# hfq, RNA-binding protein Hfq, Clostridioides difficile

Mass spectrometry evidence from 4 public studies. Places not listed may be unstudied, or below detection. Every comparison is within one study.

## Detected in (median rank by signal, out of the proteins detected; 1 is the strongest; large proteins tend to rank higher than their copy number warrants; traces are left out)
  cultured cells — #220 of 1600 (3 studies, 120 to 470)
  cultured cells (Clostridioides difficile with Agathobacter rectalis) — #440 of 1700 (1 study)

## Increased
  spores of Clostridioides difficile 630 vs vegetative cells of Clostridioides difficile 630 grown in culture; spores vs vegetative cells: 2.4x (n=3)